Title: Complex lipids and acylcarnitines in blood plasma of diabetic db/db mice during the light phase

db/db mice carry a leptin receptor mutation that causes overeating, obesity and type 2 diabetes-like hyperglycaemia. EDTA plasma from 10-month-old chow-fed males was collected at ZT5, during their rest phase. Lipophilic metabolites were profiled by untargeted reversed-phase UPLC-MS/MS in positive ion mode.

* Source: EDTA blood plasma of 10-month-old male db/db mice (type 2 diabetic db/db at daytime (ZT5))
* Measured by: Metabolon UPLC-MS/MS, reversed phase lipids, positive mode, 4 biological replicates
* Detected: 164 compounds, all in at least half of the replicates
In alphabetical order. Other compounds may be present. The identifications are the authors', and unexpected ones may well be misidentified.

metabolite,detected in
alpha-Tocopherol,4/4
Arachidonoylcholine,4/4
beta-Sitosterol,4/4
Bilirubin,4/4
Biliverdin,4/4
Campesterol,4/4
CAR 10:0,4/4
CAR 10:1,4/4
CAR 12:0,4/4
CAR 12:1,4/4
CAR 14:0,4/4
CAR 14:1,4/4
CAR 15:0,4/4
CAR 16:0,4/4
CAR 16:0;OH,4/4
CAR 16:1,4/4
CAR 17:0,4/4
CAR 18:0,4/4
CAR 18:0;DC,3/4
CAR 18:1,4/4
CAR 18:1;DC,4/4
CAR 18:1;OH,4/4
CAR 18:2,4/4
CAR 18:3,4/4
CAR 20:0,2/4
CAR 20:1,4/4
CAR 20:2,4/4
CAR 20:3,4/4
CAR 20:4,4/4
CAR 22:0,4/4
CAR 24:0,4/4
CAR 24:1,4/4
CAR 8:0,4/4
Carotene diol,4/4
Cer 18:0;O2/16:0,4/4
Cer 18:1;O2/16:0,4/4
Cer 18:1;O2/18:0,4/4
Cer 18:2;O2/22:0,4/4
Cer 38:1;O2,4/4
Cer 40:2;O2,4/4
Cer 42:3;O2,4/4
Cholest-4-en-3-one,4/4
Cholesterol,4/4
DG 16:0_18:1,4/4
DG 16:0_18:2,4/4
DG 16:0_20:4,2/4
DG 16:1_18:2,4/4
DG 18:0/20:4,3/4
DG 18:0_18:2,4/4
DG 18:1_18:1,4/4
DG 18:1_18:2,4/4
DG 18:1_20:4,4/4
DG 18:2_18:2,4/4
DG 18:2_18:3,4/4
DG 18:2_20:4,4/4
DG 18:2_22:6,4/4
DG 34:3,4/4
Docosahexaenoylcholine,2/4
gamma-Tocopherol or beta-Tocopherol,4/4
Heme,4/4
HexCer 18:1;O2/16:0,4/4
HexCer 18:1;O2/18:0,4/4
Linoleoylcholine,4/4
LPC 16:0,4/4
LPC 16:1,4/4
LPC 18:0,4/4
LPC 18:1,4/4
LPC 18:2,4/4
LPC 18:3,4/4
LPC 20:4,4/4
LPC 24:0,4/4
LPC P-16:0,3/4
LPE 16:0,4/4
LPE 18:0,4/4
LPE 18:1,4/4
LPE 18:2,4/4
LPE 20:4,4/4
LPE P-16:0,4/4
LPE P-18:0,4/4
LPE P-18:1,4/4
MG 22:6,3/4
Oleoyl ethanolamide,4/4
Oleoylcholine,2/4
Palmitoylcholine,4/4
PC 14:0/16:0,3/4
PC 14:0/20:4,4/4
PC 16:0/16:0,4/4
PC 16:0/16:1,4/4
PC 16:0/18:0,4/4
PC 16:0/18:1,4/4
PC 16:0/18:2,4/4
PC 16:0/18:3,4/4
PC 16:0/20:4,4/4
PC 16:0/22:6,4/4
PC 16:1/18:3,4/4
PC 18:0/18:1,4/4
PC 18:0/18:2,4/4
PC 18:0/20:4,4/4
PC 18:0/22:6,4/4
PC 18:1/22:6,4/4
PC 18:2/18:2,4/4
PC 18:2/18:3,4/4
PC 18:2/20:4,4/4
PC P-16:0/16:0,4/4
PC P-16:0/18:1,4/4
PC P-16:0/18:2,4/4
PC P-16:0/20:4,4/4
PE 16:0/18:1,4/4
PE 16:0/18:2,4/4
PE 16:0/20:4,4/4
PE 16:0/22:6,4/4
PE 16:0_16:0,4/4
PE 18:0/18:1,4/4
PE 18:0/18:2,4/4
PE 18:0/20:4,4/4
PE 18:1/18:2,4/4
PE 18:1/20:4,4/4
PE 18:2/20:4,4/4
PE 18:2_18:2,4/4
PE P-16:0/18:1,4/4
PE P-16:0/20:4,4/4
PE P-18:0/18:1,4/4
PE P-18:0/18:2,4/4
PE P-18:0/20:4,4/4
PI 16:0/18:2,4/4
PI 16:0/20:4,4/4
PI 18:0/18:2,4/4
PI 18:0/20:4,4/4
PI 18:1/20:4,4/4
Protoporphyrin IX,4/4
Retinal,2/4
Retinol,4/4
SM 18:0;O2/16:0,4/4
SM 18:0;O2/22:0,4/4
SM 18:1;O2/14:0 or SM 16:1;O2/16:0,4/4
SM 18:1;O2/18:0,4/4
SM 18:1;O2/18:1 or SM 18:2;O2/18:0,4/4
SM 18:1;O2/22:0,4/4
SM 18:1;O2/22:1 or SM 18:2;O2/22:0 or SM 16:1;O2/24:1,4/4
SM 18:1;O2/23:0,4/4
SM 18:1;O2/24:0,4/4
SM 18:1;O2/24:1 or SM 18:2;O2/24:0,4/4
SM 18:2;O2/16:0 or SM 18:1;O2/16:1,4/4
SM 18:2;O2/18:1,4/4
SM 18:2;O2/23:1,4/4
SM 18:2;O2/24:2,4/4
SM 32:2;O2,4/4
SM 33:1;O2,4/4
SM 34:1;O2,4/4
SM 35:1;O2,4/4
SM 36:0;O2,4/4
SM 37:1;O2,4/4
SM 38:1;O2,4/4
SM 38:2;O2,4/4
SM 39:1;O2,4/4
SM 39:2;O2,4/4
SM 40:3;O2,4/4
SM 41:2;O2,4/4
SM 42:3;O2,4/4
Sphingadienine,4/4
Sphinganine,4/4
Sphinganine 1-phosphate,4/4
Sphingosine,4/4
Stearoylcholine,4/4

Glycerophospholipids, plasmalogens, sphingomyelins, ceramides, hexosylceramides, diacylglycerols and acylcarnitines from C8 to C24 are all represented. Cholest-4-en-3-one, a cholesterol oxidation product, is detected. Heme and protoporphyrin IX may partly come from haemolysis during cardiac puncture.